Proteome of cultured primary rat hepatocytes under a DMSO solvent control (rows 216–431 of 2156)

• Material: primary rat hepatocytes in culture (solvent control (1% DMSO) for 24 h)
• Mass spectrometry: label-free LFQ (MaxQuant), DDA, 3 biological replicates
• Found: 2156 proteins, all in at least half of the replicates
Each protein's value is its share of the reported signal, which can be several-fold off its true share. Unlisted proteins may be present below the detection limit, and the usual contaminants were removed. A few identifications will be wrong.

Gene	Protein name	Abundance (%)
Rpl3	Large ribosomal subunit protein uL3	0.094
Eif4a1	RNA helicase	0.093
Hgd	Homogentisate 1,2-dioxygenase	0.093
Sec61a1	Protein transport protein Sec61 subunit alpha isoform 1	0.093
Rps10	Small ribosomal subunit protein eS10	0.093
Rps3	Small ribosomal subunit protein uS3	0.092
Upb1	Beta-ureidopropionase	0.092
Gstt2	Glutathione S-transferase theta-2	0.092
Cfl1	Cofilin-1	0.09
Gk	Glycerol kinase	0.09
Ehhadh	Peroxisomal bifunctional enzyme	0.089
Rps24	Small ribosomal subunit protein eS24	0.089
Canx	Calnexin	0.088
Haao	3-hydroxyanthranilate 3,4-dioxygenase	0.088
Pxmp2	Peroxisomal membrane protein 2	0.087
Rida	2-iminobutanoate/2-iminopropanoate deaminase	0.087
P02761	Major urinary protein	0.087
Uqcrc1	Cytochrome b-c1 complex subunit 1, mitochondrial	0.086
LOC100360604	60S ribosomal protein L21	0.086
Etfdh	Electron transfer flavoprotein-ubiquinone oxidoreductase, mitochondrial	0.085
Rpl28	Large ribosomal subunit protein eL28	0.085
Hsp90aa1	Heat shock protein HSP 90-alpha	0.084
Mtch2	Mitochondrial carrier 2	0.084
Rpl7	Large ribosomal subunit protein uL30	0.083
Acadm	Medium-chain specific acyl-CoA dehydrogenase, mitochondrial	0.083
Rpl14	Large ribosomal subunit protein eL14	0.083
Pgd	6-phosphogluconate dehydrogenase, decarboxylating	0.083
Hao1	2-Hydroxyacid oxidase 1	0.083
Sardh	Sarcosine dehydrogenase, mitochondrial	0.082
Rps28	Small ribosomal subunit protein eS28	0.082
Dhtkd1	2-oxoadipate dehydrogenase complex component E1	0.082
Amacr	Alpha-methylacyl-CoA racemase	0.082
Rpl18	Large ribosomal subunit protein eL18	0.082
Ugt2b37	UDP-glucuronosyltransferase 2B37	0.082
Ywhag	14-3-3 protein gamma	0.082
Sf3a1	Splicing factor 3A subunit 1	0.082
Palld	Palladin	0.082
Acly	ATP-citrate synthase	0.081
Hao2	2-Hydroxyacid oxidase 2	0.081
Rps3a	Small ribosomal subunit protein eS1	0.081
Atp5f1e	ATP synthase F(1) complex subunit epsilon, mitochondrial	0.081
Hspa9	Stress-70 protein, mitochondrial	0.081
Cyc1	Cytochrome c-1	0.081
Sult1c1	Sulfotransferase 1C1	0.081
Glul	Glutamine synthetase	0.081
Rpn1	Dolichyl-diphosphooligosaccharide--protein glycosyltransferase subunit 1	0.08
Akr1c12	Aldo-keto reductase family 1, member C12	0.08
Cyp2c23	Cytochrome P450 2C23	0.08
Shmt2	Serine hydroxymethyltransferase	0.079
Rpl7a	Large ribosomal subunit protein eL8	0.079
Gckr	Glucokinase regulatory protein	0.078
Prdx3	Thioredoxin-dependent peroxide reductase, mitochondrial	0.077
Apoc1	Apolipoprotein C-I	0.077
Dpys	Dihydropyrimidinase	0.077
Fmo3	Flavin-containing monooxygenase 3	0.076
Ndufa8	NADH dehydrogenase [ubiquinone] 1 alpha subcomplex subunit 8	0.076
Rack1	Small ribosomal subunit protein RACK1	0.076
Akr7a3	Aldo-keto reductase family 7 member A3	0.075
Hibadh	3-hydroxyisobutyrate dehydrogenase, mitochondrial	0.075
Eci2	Enoyl-CoA delta isomerase 2	0.075
Acox2	Peroxisomal acyl-coenzyme A oxidase 2	0.075
Csnk2a1	Casein kinase II subunit alpha	0.074
Cct5	T-complex protein 1 subunit epsilon	0.074
Cisd1	CDGSH iron-sulfur domain-containing protein 1	0.074
Krt8	Keratin, type II cytoskeletal 8	0.074
Rpl13	Large ribosomal subunit protein eL13	0.074
Uqcrq	Cytochrome b-c1 complex subunit 8	0.074
Rplp0	Large ribosomal subunit protein uL10	0.074
Crp	C-reactive protein	0.073
Uqcrfs1	Cytochrome b-c1 complex subunit Rieske, mitochondrial	0.073
Rpl5	Large ribosomal subunit protein uL18	0.073
Blvrb		0.073
Rpl9	Large ribosomal subunit protein uL6	0.072
Rps23	Small ribosomal subunit protein uS12	0.072
Fabp7	Fatty acid-binding protein, brain	0.072
Fasn	Fatty acid synthase	0.072
Tf	Serotransferrin	0.072
Ddost	Dolichyl-diphosphooligosaccharide--protein glycosyltransferase 48 kDa subunit	0.072
Sod2	Superoxide dismutase [Mn], mitochondrial	0.072
Rpl27	Large ribosomal subunit protein eL27	0.072
Ces2a	Pyrethroid hydrolase Ces2a	0.072
LOC685596	Cytochrome b-c1 complex subunit 7	0.071
Rps16	Small ribosomal subunit protein uS9	0.071
Rpl4	Large ribosomal subunit protein uL4	0.071
A0A0G2JUD2		0.071
Pon3	Serum paraoxonase/lactonase 3	0.071
Rps18	Small ribosomal subunit protein uS13	0.07
Rps8	Small ribosomal subunit protein eS8	0.07
Slc27a5	Long-chain fatty acid transport protein 5	0.07
Iah1	Isoamyl acetate-hydrolyzing esterase 1 homolog	0.07
Rpl6	Large ribosomal subunit protein eL6	0.069
Anxa2	Annexin A2	0.069
Apoe	Apolipoprotein E	0.069
Mpc1	Mitochondrial pyruvate carrier 1	0.069
Ssr1	Translocon-associated protein subunit alpha	0.069
Uroc1	Urocanate hydratase	0.069
Rps13	Small ribosomal subunit protein uS15	0.069
Rps4x	Small ribosomal subunit protein eS4	0.069
Akr7a2	Aflatoxin B1 aldehyde reductase member 2	0.068
Isoc2b	Isochorismatase domain containing 2b	0.068
Fdps	Farnesyl pyrophosphate synthase	0.068
Acox1	Peroxisomal acyl-coenzyme A oxidase 1	0.068
RGD1309350	5-hydroxyisourate hydrolase	0.067
Acads	Short-chain specific acyl-CoA dehydrogenase, mitochondrial	0.067
Kyat3	Kynurenine--oxoglutarate transaminase 3	0.067
Chdh	Choline dehydrogenase, mitochondrial	0.066
Pdia4	Protein disulfide-isomerase A4	0.066
Grhpr	Glyoxylate reductase/hydroxypyruvate reductase	0.066
Tmsb4x	Thymosin beta-4	0.066
Tmt1b	Thiol S-methyltransferase TMT1B	0.066
Cyp2c13	Cytochrome P450 2C13, male-specific	0.066
Rpl23a	Large ribosomal subunit protein uL23	0.066
Rps9	Small ribosomal subunit protein uS4	0.065
Arf1/Arf3/Arf2	ADP-ribosylation factor 1	0.065
Ugp2	UTP--glucose-1-phosphate uridylyltransferase	0.065
Rpl24	Large ribosomal subunit protein eL24	0.065
Acadvl	Very long-chain specific acyl-CoA dehydrogenase, mitochondrial	0.065
Ppp2ca/Ppp2cb	Serine/threonine-protein phosphatase 2A catalytic subunit alpha isoform	0.065
Rpl32	Large ribosomal subunit protein eL32	0.064
Maob	Amine oxidase [flavin-containing] B	0.064
Rps2-ps42	Small ribosomal subunit protein uS5	0.064
Rpl11	Large ribosomal subunit protein uL5	0.064
Tuba4a	Tubulin alpha-4A chain	0.064
Rps7	Small ribosomal subunit protein eS7	0.064
Pgm1	Phosphoglucomutase-1	0.064
Atox1	Copper transport protein ATOX1	0.063
Mrpl12	Large ribosomal subunit protein bL12m	0.063
Park7	Parkinson disease protein 7 homolog	0.063
Ran/Rasl2-9	GTP-binding nuclear protein Ran	0.063
Slc25a1	Tricarboxylate transport protein, mitochondrial	0.063
Suclg2	Succinyl-CoA ligase subunit beta	0.063
Sdhb	Succinate dehydrogenase [ubiquinone] iron-sulfur subunit, mitochondrial	0.063
Selenbp1	Methanethiol oxidase	0.063
Rpl10a	Large ribosomal subunit protein uL1	0.063
Slc25a10	Mitochondrial dicarboxylate carrier	0.063
Ssr4	Translocon-associated protein subunit delta	0.063
Rpl23	Large ribosomal subunit protein uL14	0.062
Rps2	Small ribosomal subunit protein uS5	0.062
Shmt1	Serine hydroxymethyltransferase	0.062
Adh5	Alcohol dehydrogenase class-3	0.062
Cyp2d10	Cytochrome P450 2D10	0.062
Gpi	Glucose-6-phosphate isomerase	0.062
LOC120093108	Dehydrogenase/reductase SDR family member 7-like	0.061
Rps15a	Small ribosomal subunit protein uS8	0.061
Rpl30	Large ribosomal subunit protein eL30	0.061
Rps25	Small ribosomal subunit protein eS25	0.061
Alad	Delta-aminolevulinic acid dehydratase	0.061
Ndufb8	NADH dehydrogenase [ubiquinone] 1 beta subcomplex subunit 8, mitochondrial	0.061
Rpl10	Large ribosomal subunit protein uL16	0.061
Pon2	Serum paraoxonase/arylesterase 2	0.061
Prodh2	Hydroxyproline dehydrogenase	0.061
Slc25a20	Mitochondrial carnitine/acylcarnitine carrier protein	0.06
Cyp2c70	Cytochrome P450 2C70	0.06
Rbp4	Retinol-binding protein 4	0.06
Rpl35	Large ribosomal subunit protein uL29	0.06
Stard10	START domain-containing protein 10	0.06
Xylb	Xylulose kinase	0.06
Tmed10	Transmembrane emp24 domain-containing protein 10	0.06
Fkbp1a	Peptidyl-prolyl cis-trans isomerase FKBP1A	0.059
S100a6	Protein S100-A6	0.059
Ugt2b1	UDP-glucuronosyltransferase 2B1	0.059
Atp5mk	ATP synthase F(0) complex subunit k, mitochondrial	0.059
Rpl13a	Large ribosomal subunit protein uL13	0.059
Rps20	Small ribosomal subunit protein uS10	0.058
Oat	Ornithine aminotransferase, mitochondrial	0.058
Mpst	3-mercaptopyruvate sulfurtransferase	0.058
Anxa6	Annexin A6	0.058
Sfxn1	Sideroflexin-1	0.058
Rpl22	Large ribosomal subunit protein eL22	0.057
Rab1A	Ras-related protein Rab-1A	0.057
Cyp2a1	Cytochrome P450 2A1	0.057
Eef1b2	Elongation factor 1-beta	0.057
Hint1	Adenosine 5'-monophosphoramidase HINT1	0.057
Mpc2	Mitochondrial pyruvate carrier 2	0.057
Rpl26	Large ribosomal subunit protein uL24	0.057
Myh9	Myosin-9	0.056
Aadac	Arylacetamide deacetylase	0.056
Aspdh	Aspartate dehydrogenase domain-containing protein	0.056
Gsta4	Glutathione S-transferase alpha-4	0.056
Suclg1	Succinate--CoA ligase [ADP/GDP-forming] subunit alpha, mitochondrial	0.055
Idh2	Isocitrate dehydrogenase [NADP], mitochondrial	0.055
Atp5mpl	ATP synthase subunit ATP5MPL, mitochondrial	0.055
Psme1	Proteasome activator complex subunit 1	0.055
Hmgcl	Hydroxymethylglutaryl-CoA lyase, mitochondrial	0.055
Cyp2b3	Cytochrome P450 2B3	0.055
Mgst3	Microsomal glutathione S-transferase 3	0.054
Rpl18a	Large ribosomal subunit protein eL20	0.054
Rpl12	Large ribosomal subunit protein uL11	0.054
Ugdh	UDP-glucose 6-dehydrogenase	0.054
Rps21	Small ribosomal subunit protein eS21	0.054
Rps6	Small ribosomal subunit protein eS6	0.054
Dlst	Dihydrolipoyllysine-residue succinyltransferase component of 2-oxoglutarate dehydrogenase complex, mitochondrial	0.053
Ces1e	Carboxylesterase 1E	0.053
Fabp5	Fatty acid-binding protein 5	0.053
Vdac2	Non-selective voltage-gated ion channel VDAC2	0.053
Fahd2a	Oxaloacetate tautomerase Fahd2a, mitochondrial	0.053
Fkbp2	Peptidyl-prolyl cis-trans isomerase	0.053
Lrrc59	Leucine-rich repeat-containing protein 59	0.053
A0A0G2K8Q8		0.053
Hagh	Hydroxyacylglutathione hydrolase, mitochondrial	0.053
Rps11	Small ribosomal subunit protein uS17	0.053
Eef1g	Elongation factor 1-gamma	0.052
Serpina3n	Serine protease inhibitor A3N	0.052
Nsdhl	Sterol-4-alpha-carboxylate 3-dehydrogenase, decarboxylating	0.052
Cct4	T-complex protein 1 subunit delta	0.052
Aco2	Aconitate hydratase, mitochondrial	0.052
Aldh1l2	10-formyltetrahydrofolate dehydrogenase	0.052
Sult2a6	Sulfotransferase 2A6	0.052
Rpl34	Large ribosomal subunit protein eL34	0.051
Aldh1a1	Aldehyde dehydrogenase 1A1	0.051
P56571	ES1 protein homolog, mitochondrial	0.051
B2m	Beta-2-microglobulin	0.051
Paics	Bifunctional phosphoribosylaminoimidazole carboxylase/phosphoribosylaminoimidazole succinocarboxamide synthetase	0.051
Rpl17	Large ribosomal subunit protein uL22	0.051
Arhgdia	Rho GDP-dissociation inhibitor 1	0.051
Tmed9	Transmembrane emp24 domain-containing protein 9	0.05